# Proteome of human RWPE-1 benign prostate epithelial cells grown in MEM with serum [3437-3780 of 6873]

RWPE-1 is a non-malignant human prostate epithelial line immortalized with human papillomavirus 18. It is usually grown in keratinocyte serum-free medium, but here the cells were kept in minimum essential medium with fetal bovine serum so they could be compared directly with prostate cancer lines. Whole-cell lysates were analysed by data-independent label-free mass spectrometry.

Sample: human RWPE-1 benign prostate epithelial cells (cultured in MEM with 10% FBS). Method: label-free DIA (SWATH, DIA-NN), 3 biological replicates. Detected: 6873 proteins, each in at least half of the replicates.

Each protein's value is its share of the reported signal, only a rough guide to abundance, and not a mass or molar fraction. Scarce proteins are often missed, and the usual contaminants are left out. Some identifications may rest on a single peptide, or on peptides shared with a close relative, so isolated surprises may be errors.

| gene name | share (ppm) | seen in |
| --- | --- | --- |
| ITGAV | 32 | 3/3 |
| DAB2IP | 32 | 3/3 |
| MAD1L1 | 32 | 3/3 |
| CERS2 | 32 | 3/3 |
| LRSAM1 | 32 | 3/3 |
| VPS52 | 32 | 3/3 |
| MECR | 32 | 3/3 |
| DDX49 | 32 | 3/3 |
| PAXBP1 | 32 | 3/3 |
| UNC5B | 32 | 3/3 |
| DNAJC13 | 32 | 3/3 |
| DENND10P1/DENND10 | 32 | 3/3 |
| CENPC | 32 | 3/3 |
| RRP8 | 32 | 3/3 |
| EPHB3 | 32 | 3/3 |
| GATAD2B | 32 | 3/3 |
| SREK1 | 32 | 3/3 |
| CLDND1 | 32 | 3/3 |
| MCUR1 | 32 | 3/3 |
| GIT1 | 32 | 3/3 |
| NFYB | 32 | 3/3 |
| EIPR1 | 32 | 3/3 |
| GGA1 | 32 | 3/3 |
| WDR11 | 32 | 3/3 |
| MCL1 | 32 | 3/3 |
| NAB2 | 32 | 3/3 |
| NCBP3 | 32 | 3/3 |
| MED27 | 32 | 3/3 |
| NAA35 | 32 | 3/3 |
| SPNS1 | 32 | 3/3 |
| CLPTM1L | 32 | 3/3 |
| YIPF5 | 32 | 3/3 |
| MRPL42 | 32 | 3/3 |
| CTDSPL2 | 32 | 3/3 |
| SUN1 | 32 | 3/3 |
| SELENOI | 32 | 3/3 |
| GGPS1 | 32 | 3/3 |
| TMEM209 | 32 | 3/3 |
| CDKAL1 | 32 | 3/3 |
| UBXN6 | 32 | 3/3 |
| BAG1 | 32 | 3/3 |
| FN3KRP | 32 | 3/3 |
| IFI30 | 32 | 3/3 |
| PLOD2 | 32 | 3/3 |
| CLCC1 | 32 | 3/3 |
| THOC6 | 32 | 3/3 |
| BABAM2 | 31 | 3/3 |
| WDR33 | 31 | 3/3 |
| TRIP4 | 31 | 3/3 |
| MAX | 31 | 3/3 |
| HSPA13 | 31 | 3/3 |
| RPP40 | 31 | 3/3 |
| UTP25 | 31 | 3/3 |
| LCMT1 | 31 | 3/3 |
| PNPLA6 | 31 | 3/3 |
| TMEM68 | 31 | 3/3 |
| NR2C2AP | 31 | 3/3 |
| MRTFB | 31 | 3/3 |
| CERT1 | 31 | 3/3 |
| SRFBP1 | 31 | 3/3 |
| VPS16 | 31 | 3/3 |
| SEC61G | 31 | 3/3 |
| PMF1 | 31 | 3/3 |
| DIS3L2 | 31 | 3/3 |
| ATP2B4 | 31 | 3/3 |
| CYP51A1 | 31 | 3/3 |
| NGDN | 31 | 3/3 |
| MICOS10 | 31 | 3/3 |
| ANAPC4 | 31 | 3/3 |
| GTPBP10 | 31 | 3/3 |
| LRRC74B | 31 | 3/3 |
| ARHGEF16 | 31 | 3/3 |
| TRIM22 | 31 | 3/3 |
| HSDL1 | 31 | 3/3 |
| POMP | 31 | 3/3 |
| SRGAP2 | 31 | 3/3 |
| RRP9 | 31 | 3/3 |
| TBL2 | 31 | 3/3 |
| ARMC6 | 31 | 3/3 |
| MPC1 | 31 | 3/3 |
| GBP2 | 31 | 3/3 |
| POLR1A | 31 | 3/3 |
| DHX8 | 31 | 3/3 |
| NKRF | 31 | 3/3 |
| OSBPL3 | 31 | 3/3 |
| TRAFD1 | 31 | 3/3 |
| NUDT19 | 31 | 3/3 |
| S100A9 | 31 | 3/3 |
| SLC16A7 | 31 | 3/3 |
| KPNA1 | 31 | 3/3 |
| KEAP1 | 31 | 3/3 |
| NECTIN4 | 31 | 3/3 |
| IGDCC4 | 31 | 2/3 |
| DDR1 | 31 | 3/3 |
| SERF2 | 31 | 3/3 |
| COMMD10 | 31 | 3/3 |
| MKKS | 31 | 3/3 |
| NDRG2 | 31 | 3/3 |
| TOR4A | 31 | 3/3 |
| ST14 | 31 | 3/3 |
| RIDA | 31 | 3/3 |
| FAS | 31 | 3/3 |
| BST2 | 31 | 3/3 |
| MT-ND2 | 31 | 3/3 |
| AKR1B1 | 31 | 3/3 |
| RNF13 | 31 | 3/3 |
| DHX16 | 30 | 3/3 |
| DPF2 | 30 | 3/3 |
| MORF4L1 | 30 | 3/3 |
| RIGI | 30 | 3/3 |
| TMEM167B | 30 | 3/3 |
| SURF2 | 30 | 3/3 |
| FXYD3 | 30 | 3/3 |
| AKR1C3 | 30 | 3/3 |
| BANF1 | 30 | 3/3 |
| STK38L | 30 | 3/3 |
| AGRN | 30 | 3/3 |
| LARP4 | 30 | 3/3 |
| MAPRE3 | 30 | 3/3 |
| ISY1 | 30 | 3/3 |
| COG1 | 30 | 3/3 |
| USP24 | 30 | 3/3 |
| RAB29 | 30 | 3/3 |
| SNX9 | 30 | 3/3 |
| CXADR | 30 | 3/3 |
| HIP1 | 30 | 3/3 |
| ERCC2 | 30 | 3/3 |
| RAB3D | 30 | 3/3 |
| TEX264 | 30 | 3/3 |
| SRBD1 | 30 | 3/3 |
| CDK12 | 30 | 3/3 |
| DNAAF10 | 30 | 3/3 |
| NDUFA3 | 30 | 3/3 |
| COPG2 | 30 | 3/3 |
| VWA8 | 30 | 3/3 |
| HOMER3 | 30 | 3/3 |
| SMARCC1 | 30 | 3/3 |
| PCID2 | 30 | 3/3 |
| MAK16 | 30 | 3/3 |
| CIAO2B | 30 | 3/3 |
| NFIB | 30 | 3/3 |
| CLCN3 | 30 | 3/3 |
| GLRX | 30 | 3/3 |
| CBX1 | 30 | 3/3 |
| CWC22 | 30 | 3/3 |
| RFK | 30 | 3/3 |
| TBC1D17 | 30 | 3/3 |
| L1RE1 | 30 | 3/3 |
| IFT27 | 30 | 3/3 |
| INA | 30 | 3/3 |
| YTHDC2 | 30 | 3/3 |
| DDX60 | 30 | 3/3 |
| PRKG1 | 30 | 3/3 |
| PHYKPL | 29 | 3/3 |
| OXSM | 29 | 3/3 |
| YAE1 | 29 | 2/3 |
| NARS2 | 29 | 3/3 |
| MYO19 | 29 | 3/3 |
| CAVIN3 | 29 | 3/3 |
| COQ8B | 29 | 3/3 |
| ZHX2 | 29 | 3/3 |
| ARPIN | 29 | 3/3 |
| ABT1 | 29 | 3/3 |
| LCLAT1 | 29 | 3/3 |
| CDKN1B | 29 | 3/3 |
| BRD3 | 29 | 3/3 |
| LANCL2 | 29 | 3/3 |
| AJUBA | 29 | 3/3 |
| PLBD2 | 29 | 3/3 |
| AKAP1 | 29 | 3/3 |
| ZC3H13 | 29 | 3/3 |
| VCPIP1 | 29 | 3/3 |
| MRPS11 | 29 | 3/3 |
| KIF11 | 29 | 3/3 |
| PPIL4 | 29 | 3/3 |
| PPIL3 | 29 | 3/3 |
| PPP1CC | 29 | 3/3 |
| ABCC1 | 29 | 3/3 |
| RAB23 | 29 | 3/3 |
| AKT2 | 29 | 3/3 |
| SPAG7 | 29 | 3/3 |
| GADD45GIP1 | 29 | 3/3 |
| EMC10 | 29 | 3/3 |
| TTC4 | 29 | 3/3 |
| RASSF5 | 29 | 3/3 |
| UBE4A | 29 | 3/3 |
| STUB1 | 29 | 3/3 |
| CDK7 | 29 | 3/3 |
| SDF2 | 29 | 3/3 |
| UBQLN2 | 29 | 3/3 |
| TNFSF10 | 29 | 3/3 |
| ODR4 | 29 | 3/3 |
| AKAP9 | 29 | 3/3 |
| LAMB1 | 29 | 3/3 |
| BACC1 | 29 | 3/3 |
| IRF6 | 29 | 3/3 |
| PRKD2 | 29 | 3/3 |
| WDR44 | 29 | 3/3 |
| MAGED2 | 29 | 3/3 |
| PPIP5K2 | 29 | 3/3 |
| ARFGEF1 | 29 | 3/3 |
| MED14 | 29 | 3/3 |
| STX6 | 29 | 3/3 |
| NRF1 | 29 | 3/3 |
| TOR1B | 29 | 3/3 |
| BRCC3 | 29 | 3/3 |
| SNRNP27 | 29 | 3/3 |
| TMEM201 | 29 | 3/3 |
| PARP4 | 29 | 3/3 |
| RAB34 | 29 | 3/3 |
| MCOLN3 | 29 | 3/3 |
| GPATCH8 | 29 | 3/3 |
| SPTLC2 | 29 | 3/3 |
| ABCB6 | 29 | 3/3 |
| SLC4A1AP | 29 | 3/3 |
| MFAP3 | 29 | 3/3 |
| ARL6IP6 | 29 | 3/3 |
| TMEM186 | 29 | 3/3 |
| TNIP1 | 29 | 3/3 |
| ARG2 | 29 | 3/3 |
| TRMT1 | 28 | 3/3 |
| NELFE | 28 | 3/3 |
| TSPAN14 | 28 | 3/3 |
| CFAP99 | 28 | 3/3 |
| CNOT2 | 28 | 3/3 |
| DNLZ | 28 | 3/3 |
| METTL14 | 28 | 3/3 |
| SHOC2 | 28 | 3/3 |
| STARD10 | 28 | 3/3 |
| TMEM63B | 28 | 3/3 |
| STIM1 | 28 | 3/3 |
| SLC25A35 | 28 | 3/3 |
| CARMIL1 | 28 | 3/3 |
| COG6 | 28 | 3/3 |
| BAIAP2L1 | 28 | 3/3 |
| BRD2 | 28 | 3/3 |
| QTRT2 | 28 | 3/3 |
| PTTG1IP | 28 | 3/3 |
| MDC1 | 28 | 3/3 |
| LIG3 | 28 | 3/3 |
| TOP2A | 28 | 3/3 |
| AHCTF1 | 28 | 3/3 |
| IER3IP1 | 28 | 3/3 |
| CCDC43 | 28 | 3/3 |
| TCIRG1 | 28 | 3/3 |
| TSPYL1 | 28 | 3/3 |
| PHRF1 | 28 | 3/3 |
| SMIM20 | 28 | 2/3 |
| USP3 | 28 | 3/3 |
| SAA1 | 28 | 3/3 |
| CNRIP1 | 28 | 3/3 |
| MRPL33 | 28 | 3/3 |
| RPL26L1 | 28 | 3/3 |
| MYO9B | 28 | 3/3 |
| TLK2 | 28 | 3/3 |
| TMEM106B | 28 | 3/3 |
| MAP1S | 28 | 3/3 |
| PALS1 | 28 | 3/3 |
| APIP | 28 | 3/3 |
| GPR107 | 28 | 3/3 |
| SMPDL3A | 28 | 3/3 |
| UBR7 | 28 | 3/3 |
| WDR70 | 28 | 3/3 |
| DCTN6 | 28 | 3/3 |
| ORC5 | 28 | 3/3 |
| TRUB1 | 28 | 3/3 |
| SPRYD7 | 28 | 3/3 |
| RAB8B | 28 | 3/3 |
| PNPLA2 | 28 | 3/3 |
| CLP1 | 28 | 3/3 |
| DPYSL3 | 28 | 3/3 |
| TRIP13 | 28 | 3/3 |
| EPCAM | 28 | 3/3 |
| NUP35 | 28 | 3/3 |
| PHKB | 28 | 3/3 |
| YEATS2 | 28 | 3/3 |
| ZFYVE1 | 28 | 3/3 |
| ZDHHC20 | 28 | 3/3 |
| GPX4 | 28 | 3/3 |
| ACAP2 | 28 | 3/3 |
| YBEY | 28 | 3/3 |
| CFAP298 | 28 | 3/3 |
| SLC35A2 | 28 | 3/3 |
| APPL1 | 28 | 3/3 |
| LAPTM4A | 28 | 3/3 |
| PFDN4 | 28 | 3/3 |
| ARMC8 | 28 | 3/3 |
| BOLA1 | 28 | 3/3 |
| NMI | 27 | 3/3 |
| PRPF39 | 27 | 3/3 |
| HMG20A | 27 | 3/3 |
| QRSL1 | 27 | 3/3 |
| COPS7B | 27 | 3/3 |
| SYF2 | 27 | 3/3 |
| C2orf49 | 27 | 3/3 |
| PEA15 | 27 | 3/3 |
| KDF1 | 27 | 3/3 |
| MRPS30 | 27 | 3/3 |
| TUBGCP2 | 27 | 3/3 |
| ATXN2 | 27 | 3/3 |
| WARS2 | 27 | 3/3 |
| EIF4E2 | 27 | 3/3 |
| STAU1 | 27 | 3/3 |
| AKAP12 | 27 | 3/3 |
| AKT1S1 | 27 | 3/3 |
| FARS2 | 27 | 3/3 |
| UBAP2 | 27 | 3/3 |
| TAF2 | 27 | 3/3 |
| ABRAXAS2 | 27 | 3/3 |
| HSD17B7 | 27 | 3/3 |
| TIA1 | 27 | 3/3 |
| PPP1R21 | 27 | 3/3 |
| NFU1 | 27 | 3/3 |
| UBE2G1 | 27 | 3/3 |
| ABHD12 | 27 | 3/3 |
| TVP23B | 27 | 3/3 |
| SPCS1 | 27 | 3/3 |
| CHMP4A | 27 | 3/3 |
| HAUS3 | 27 | 3/3 |
| ATE1 | 27 | 3/3 |
| ZNF320 | 27 | 3/3 |
| OSTC | 27 | 3/3 |
| SULT1A1 | 27 | 3/3 |
| UBAC2 | 27 | 3/3 |
| EP400 | 27 | 3/3 |
| HTRA1 | 27 | 3/3 |
| PLS1 | 27 | 3/3 |
| PIP4P1 | 27 | 3/3 |
| PRCC | 27 | 3/3 |
| STX16 | 27 | 3/3 |
| TMEM245 | 27 | 3/3 |
| PPP6R1 | 27 | 3/3 |
| CEP97 | 27 | 3/3 |
| NUDT12 | 27 | 3/3 |
| DNAJC5 | 27 | 3/3 |
| TUBGCP3 | 27 | 3/3 |
| POC1B | 27 | 2/3 |
| MROH1 | 27 | 3/3 |
| NLE1 | 27 | 3/3 |
| WDR75 | 27 | 3/3 |
| MICU2 | 27 | 3/3 |
| RPS6KA3 | 27 | 3/3 |
| WDR4 | 27 | 3/3 |
| TAGLN | 27 | 3/3 |